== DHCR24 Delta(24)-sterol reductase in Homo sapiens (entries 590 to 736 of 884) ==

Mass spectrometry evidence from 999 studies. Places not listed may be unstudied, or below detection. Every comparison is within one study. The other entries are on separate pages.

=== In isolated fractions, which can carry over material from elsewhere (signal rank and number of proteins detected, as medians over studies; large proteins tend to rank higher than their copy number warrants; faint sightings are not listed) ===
* SK-N-AS cells, plasma membrane	no. 530 of 4400 (1 study)
* NB-EBC1 cells, plasma membrane	no. 570 of 5000 (1 study)
* PC-3 cells, membranes	no. 590 of 4600 (1 study)
* neuroblastoma xenograft, plasma membrane	no. 590 of 4400 (1 study)
* N/TERT keratinocytes, cell surface	no. 480 of 2800 (1 study)
* HCT116 cells, mitochondria	no. 490 of 2700 (1 study)
* BEAS-2B cells, cytoplasm	no. 600 of 3800 (1 study)
* HCT116 cells, membranes	no. 550 of 3100 (2 studies, 450 to 640)
* SK-N-BE(2)-C cells, plasma membrane	no. 710 of 4900 (1 study)
* liver, low-speed pellet	no. 620 of 3600 (1 study)
* vascular smooth muscle cells, extracellular vesicles	no. 650 of 3900 (1 study)
* rhabdomyosarcoma cells, membranes	no. 700 of 4500 (1 study)
* NCI-H358 cells in decellularized lung scaffold, extracellular matrix extract (Homo sapiens with Rattus norvegicus)	no. 580 of 3000 (1 study)
* HEK293F cells, microsomes	no. 650 of 3500 (1 study)
* HEK293T cells, mitochondria	no. 640 of 2800 (2 studies, 630 to 650)
* HCT116 cells, nucleus	no. 790 of 4100 (2 studies, 580 to 1000)
* fibroblasts, mitochondria	no. 610 of 2300 (1 study)
* HEK293 cells, mitochondria	no. 920 of 5200 (4 studies, 730 to 1500)
* IMR-90 cells, insoluble fraction	no. 1100 of 7300 (1 study)
* BEAS-2B cells, nucleus	no. 770 of 3600 (1 study)
* HEK293T cells, lysosomes	no. 670 of 2600 (1 study)
* NBL-S cells, plasma membrane	no. 930 of 4800 (1 study)
* HEK293T cells, microsomes	no. 1100 of 6400 (1 study)
* Huh7 cells, cytoplasm	no. 1000 of 5700 (1 study)
* K562 cells, mitochondria insoluble fraction	no. 710 of 2700 (1 study)
* HAP1 cells, mitochondria	no. 760 of 2700 (1 study)
* 16HBE14o- cells, microvesicles	no. 920 of 3800 (1 study)
* MRC-5 cells, membranes	no. 820 of 2800 (1 study)
* fibroblasts, mitochondria-enriched membranes	no. 870 of 3100 (1 study)
* iPSC-derived cardiac fibroblast matrix, decellularized extracellular matrix	no. 1200 of 5700 (1 study)
* SH-SY5Y cells, plasma membrane	no. 1100 of 4600 (1 study)
* foreskin fibroblasts, nucleus	no. 1200 of 4500 (1 study)
* fibroblasts, organelles	no. 1700 of 6700 (1 study)
* K562 cells, NP-40-soluble fraction	no. 1500 of 5400 (1 study)
* fibroblasts, organelles (Homo sapiens with Murine respirovirus)	no. 1700 of 6700 (1 study)
* HEK293F cells, cytoplasm	no. 1600 of 5700 (1 study)
* engineered vascular tissue, ECM-enriched extract (guanidine)	no. 2300 of 7800 (1 study)

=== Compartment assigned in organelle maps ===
* endoplasmic reticulum	Flp-In 293 cells, MRC-5 cells, fibroblasts, HFFF2 cells, U2OS cells, liver, HEK293 cells, SGBS adipocytes, THP-1 cells, iNeurons

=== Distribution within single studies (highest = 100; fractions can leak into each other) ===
* biliary tract cancer cell lines 100, liver cancer cell lines 95, kidney cancer cell lines 78, upper aerodigestive tract cancer cell lines 76, down to soft tissue cancer cell lines 26
* hCMEC/D3 cells crude membranes 100, hCMEC/D3 cells plasma membrane 72, HBMEC/ciB cells crude membranes 57, HBMEC/ciB cells plasma membrane 39
* HCC70 cells 100, SK-BR-3 cells 90, HCC1187 cells 59, BT-549 cells 48, down to LCC2 cells 36
* hepatocytes 100, liver sinusoidal endothelial cells 10, Kupffer cells 8, hepatic stellate cells 6
* induced pluripotent stem cells 100, embryoid bodies 57, foreskin fibroblasts 41
* induced pluripotent stem cells 100, HT-29 cells 53, RKO cells 27
* embryonic stem cells 100, embryoid bodies 41, foreskin fibroblasts 38
* embryonic stem cells 100, embryoid bodies 51, foreskin fibroblasts 39
* KG-1 cells 100, HEL92.1.7 cells 87, SET-2 cells 72, HL-60 cells 72, down to PL-21 cells 7
* SH-4 cells 100, RPMI-7951 cells 72, SK-MEL-3 cells 72, SK-MEL-1 cells 57, down to A375 cells 9
* SEM cells 100, CCRF-CEM cells 83, Jurkat cells 81, COG-LL-332h cells 80, down to COG-LL-394h cells 13
* SU.86.86 cells 100, COR-L24 cells 89, KYSE-270 cells 46, TT cells 28
* foreskin fibroblasts 100, 2102Ep cells 52, embryonic stem cells 37
* NUGC cells 100, MKN cells 50, HFE cells 40
* induced pluripotent stem cells 100, iPSC-derived endothelial cells 15, HUVEC 4
* fractions of trophectoderm stem cells: nanovesicles 100, extracellular vesicles 73, whole 42
* CAL-33 cells 100, Jurkat cells 52, HEK293T cells 33, SK-N-AS cells 31
* HuH-6 cells 100, Huh7 cells 59, PLC/PRF/5 cells 48, Hep3B cells 47, down to HLF cells 8
* MCF7 cells 100, A431 cells 89, SK-MEL-147 cells 65, Jurkat cells 58, down to K562 cells 11
* HPAC cells 100, AsPC-1 cells 79, SW1990 cells 71, Panc 10.05 cells 48, down to MIA PaCa-2 cells 23
* Huh-6 cells 100, Huh7 cells 59, PLC/PRF/5 cells 48, Hep3B cells 47, down to HLF cells 8
* astrocytes 100, GIN28 cells 76, GIN8 cells 60, GIN31 cells 18
* GIN28 cells membranes 100, astrocytes membranes 94, GIN8 cells membranes 91, GIN31 cells membranes 28
* CaOV3 cells 100, KURAMOCHI cells 50, JHOC-5 cells 38, SK-OV-3 cells 23, down to OVSAHO cells 4
* fractions of neural stem cells: nucleus 100, whole 64, cytosol 46
* NOMO-1 cells 100, K562 cells 72, MOLM-16 cells 12
* MCF10A cells 100, BT-549 cells 56, MDA-MB-231 cells 17
* fractions of HEK293T cells: REEP5-positive ER membrane vesicles 100, microsomes 8, whole 4
* fractions of HEK293T cells: SEC61b-positive ER membrane vesicles 100, microsomes 13, whole 5
* fractions of MDA-MB-231 cells: blebbisomes 100, motile vesicles 98, large extracellular vesicles 52, small extracellular vesicles 25

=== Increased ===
* long-term zinc treatment vs untreated — human 22Rv1 prostate cancer cells — 3.1x (n=3)
* BRAF-inhibitor-resistant A375R vs parental A375, both DMSO-treated — BRAF-inhibitor-resistant human A375R melanoma cells selected with PLX4032 vs human A375 melanoma cells — 1.6x (n=4)
* dexamethasone (1 µM, 48 h) vs untreated — human A549 lung adenocarcinoma cells — 2.2x (n=4)
* 3D culture vs 2D adherent culture, control shGFP cells — human A673 Ewing sarcoma cells — 1.3x (n=3)
* adrenocortical tumour vs normal adrenal tissue — adrenal gland tissue from children — 2x (n=32)
* osteogenic induction for 14 days vs growth medium (day 0), mock control cells — human ASC/TERT1 adipose-derived mesenchymal stem cells carrying an empty vector — 1.8x (n=3)
* EBV infection (2 days) vs uninfected — primary B cells isolated from human peripheral blood and cultured — 1.7x (n=3)
* EBV infection (4 days) vs uninfected — primary B cells isolated from human peripheral blood and cultured — 2.2x (n=3)
* EBV infection (7 days) vs uninfected — primary B cells isolated from human peripheral blood and cultured — 2.5x (n=3)
* EBV infection (14 days) vs uninfected — primary B cells isolated from human peripheral blood and cultured — 3.4x (n=3)
* EBV infection (28 days) vs uninfected — primary B cells isolated from human peripheral blood and cultured — 3.7x (n=3)
* adipogenic differentiation (14 days) vs undifferentiated — human bone marrow-derived mesenchymal stromal cells expanded in culture — 27x (n=5)
* triple-negative breast tumor vs matched adjacent non-tumor tissue — surgically resected breast tissue from patients with triple-negative breast cancer — 3.4x (n=9)
* 3 µM Compound X (18 h) vs DMSO vehicle — primary human intrahepatic cholangiocytes grown in culture — 1.6x (n=3)
* colorectal cancer tumor vs adjacent normal tissue — colon tissue from colorectal cancer patients — 1.5x (n=45)
* 1% O2 vs 20% O2 for 7 days — primary human coronary artery endothelial cells cultured for 7 days — 5.2x (n=5)
* Torin plus ATR inhibitor vs Torin alone — cultured human cells (FamC set) — 2x (n=4)
* Torin plus ATR inhibitor vs Torin alone — cultured human cells (FamB set) — 2.1x (n=4)
* conversion into adipocyte-like cells vs non-converted fibroblasts — normal human dermal fibroblasts cultured in vitro — 3.5x (n=6)
* rosiglitazone vs solvent control — adipocytes differentiated in culture from stromal vascular fraction cells of human subcutaneous adipose tissue — 14x (n=7)
* neoplastic parenchyma vs histologically healthy acinar parenchyma — microdissected parenchymal regions of pancreas from pancreatic ductal adenocarcinoma patients — 12x (n=9)
* invasive carcinoma vs FOXJ1-negative epithelium — laser-microdissected epithelial cells from human fallopian tube lesions and high-grade serous carcinoma — 2.4x (n=6)
* NAA35 knockout vs wild type — human HAP1 cells — 2.3x (n=4)
* chloroquine vs untreated — human Hap1 cells — 1.5x (n=2)
* Melissa officinalis extract (375 µg/ml, 48 h) vs vehicle control — human HCT116 colorectal carcinoma cells — 1.4x (n=3)
* BRG1 knockout after 8 months vs early time point — human HCT116 colorectal cancer cells — 1.7x (n=2)
* indisulam (24 h) vs DMSO — human HCT116 cells — 1.5x (n=6)
* CSC-enriched spheroids in serum-free 3D culture vs adherent parental cells in serum-containing medium — human HCT116 colorectal cancer cells — 4x (n=3)
* COX6B1 knockout vs wild type — human HEK293 cells — 1.6x (n=3)
* ATP5F1B knockout vs wild type — human HEK293 cells — 2.1x (n=3)
* hypoxia (1% O2, 1 week) vs normoxia (21% O2) — human HEK293 wild-type cells — 1.5x (n=3)
* MARCHF6 knockout vs non-targeting control — human HEK293T cells — 1.5x (n=3)
* 14 days on 2D polystyrene vs day 0 — CD34-positive hematopoietic stem cells from mobilized peripheral blood of healthy donors, expanded in vitro — 2.7x (n=4)
* RSL3 vs vehicle (DMSO) — human HT-1080 fibrosarcoma cells — 1.7x (n=3)
* poliovirus (4 h) vs mock — polysomes isolated from human Huh7 cells — 1.9x (n=3)
* PHLDA1 silencing vs control shRNA — human IMR-32 neuroblastoma cells stably transduced with shRNA lentivirus — 1.5x (n=5)
* serum starvation (0.01% FBS, 1 day) vs complete medium — proliferative early-passage human IMR90 lung fibroblasts — 2.5x (n=3)
* ATG12 knockout vs wild type — day-12 induced neurons derived from human H9 embryonic stem cells — 1.6x (n=3)
* iPSC 201B7 vs parental dermal fibroblasts — human induced pluripotent stem cells 201B7 vs human dermal fibroblasts HDF1388 in culture — 2.5x (n=3)
* TNFα and IL-1β stimulation (14 days) vs unstimulated — small extracellular vesicles from the supernatant of human iPSC-derived astrocytes — 2.2x (n=5)
* day 5 vs day 0 of doxycycline-induced NGN3 differentiation — human NGN3-inducible iPSC-derived neurons (NGN3m line) differentiated in culture — 2x (n=3)
* day 4 of differentiation vs day 0 iPSCs — human Ff-I01 iPSCs differentiated into hepatocyte-like cells in 2D culture — 4.8x (n=2)
* day 7 of differentiation vs day 0 iPSCs — human Ff-I01 iPSCs differentiated into hepatocyte-like cells in 2D culture — 4.4x (n=3)
* day 9 of differentiation vs day 0 iPSCs — human Ff-I01 iPSCs differentiated into hepatocyte-like cells in 2D culture — 3.9x (n=3)
* day 11 of differentiation vs day 0 iPSCs — human Ff-I01 iPSCs differentiated into hepatocyte-like cells in 2D culture — 3.7x (n=3); this study has 3 more such comparisons
* CDS2 knockout vs control sgRNA — human K562 leukemia cells — 3.5x (n=4)
* ATP6V1E1 knockdown vs non-targeting control — lysosomes isolated by Lyso-IP from human K562 CRISPRi cells (total lysosomal extract) — 1.6x (n=3)
* imatinib-resistant ImR vs parental K562, both drug-free — human K562 chronic myeloid leukemia cells and their imatinib-resistant derivative ImR — 1.4x (n=4)
* 50 µM forskolin (24 h) vs ethanol solvent control — human KGN granulosa tumor cells — 1.6x (n=3)
* differentiation day 3 (72 h) vs proliferating myoblasts (day -1) — immortalized human KM155C25 skeletal muscle satellite cells — 1.3x (n=3)
* differentiation day 4 (96 h) vs proliferating myoblasts (day -1) — immortalized human KM155C25 skeletal muscle satellite cells — 2.1x (n=3)
* hepatocellular carcinoma vs intrahepatic cholangiocarcinoma on normal liver — fresh-frozen tumour tissue from patients with liver or bile duct cancers — 9x (n=6)
* 10 nM R1881 vs ethanol vehicle — human LNCaP cells grown in charcoal-stripped serum medium — 5.2x (n=3)
* day 15 of differentiation vs day 0, wild type — human LUHMES cells differentiated towards neurons in culture — 1.7x (n=3)
* co-culture with neural progenitor cells vs spheroids alone — human MCF-7 breast cancer cells FACS-sorted from 3D spheroids — 1.8x (n=4)
* long-term estrogen-deprived (LTED) vs parental, both serum-starved and unstimulated — human MCF7 breast cancer cells — 2.9x (n=3)
* long-term estrogen-deprived (LTED) cells in their own estrogen-free medium vs parental cells in normal medium — human MCF7 breast cancer cells — 2.7x (n=3)
* long-term estrogen deprivation vs parental regular medium — human MCF7 breast cancer cells — 3.4x (n=3)
* palbociclib (7 days) vs DMSO, in serum-containing medium — human MDA-MB-231 breast cancer cells — 1.7x (n=2)
* IGF1 supplementation vs none, day 5 of differentiation — primary human myotubes differentiated in culture from skeletal muscle myoblasts in serum-free medium — 4.1x (n=4)
* day 10 vs day 1 of differentiation, without IGF1 — primary human myotubes differentiated in culture from skeletal muscle myoblasts in serum-free medium — quantified only in -IGF1 day 10 (n=4)
* CDS2 knockout vs control sgRNA — human NCI-H2030 lung cancer cells — 2.5x (n=4)
* ONECUT2 induction with doxycycline vs uninduced — human NCI-H510 small cell lung cancer cells with doxycycline-inducible ONECUT2 — 1.7x (n=4)
* RMC-7977 (168 h) vs DMSO — human PANC-1 pancreatic cancer cells — 1.7x (n=3)
* sotorasib plus JWJ-01-306 vs sotorasib alone (3 days) — human pancreatic ductal adenocarcinoma cells — 1.6x (n=3)
* JWJ-01-306 (5 days) vs DMSO — human pancreatic ductal adenocarcinoma cells — 2.7x (n=3)
* sotorasib plus JWJ-01-306 vs sotorasib alone (5 days) — human pancreatic ductal adenocarcinoma cells — 1.9x (n=3)
* day 59 duct-like organoids vs day 13 pancreatic progenitors — pancreatic cells differentiated in vitro from human embryonic stem cell line HUES8 — 1.7x (n=3)
* 5 uM brequinar (24 h) vs DMSO — human PaTu-8988T pancreatic cancer cells — 1.7x (n=3)
* 48 h after enzymatic dissociation vs undissociated monolayer — human induced pluripotent stem cell-derived retinal pigment epithelium monolayers — 2.7x (n=3)
* palbociclib alone (enlarged) vs palbociclib plus Torin1 for 6 days — human RPE1 cells arrested in G1 with palbociclib — 3.3x (n=3)
* enlarged cells vs contact-inhibited cells, both in palbociclib for 6 days — human RPE1 cells arrested in G1 with palbociclib — 1.5x (n=3)
* differentiated vs undifferentiated, wild type — human SH-SY5Y neuroblastoma cells — 2.6x (n=3)
* heterozygous USP7 knockout vs wild type, undifferentiated — human SH-SY5Y neuroblastoma cells — 2.1x (n=3)
* retinoic acid in 10% FBS for 6 days vs undifferentiated — human SH-SY5Y neuroblastoma cells — 1.7x (n=3)
* retinoic acid in 3% FBS for 6 days vs undifferentiated — human SH-SY5Y neuroblastoma cells — 2x (n=3)
* differentiation for 10 days vs undifferentiated, wild type — human SH-SY5Y neuroblastoma cells — 2.2x (n=3)
* CDS2 knockout vs control sgRNA — human SK-MEL-2 melanoma cells — 2.5x (n=4)
* FB23-2 (8 µM, 24 h) vs DMSO — patient-derived SU-DIPGXIII diffuse midline glioma cells — 1.6x (n=3)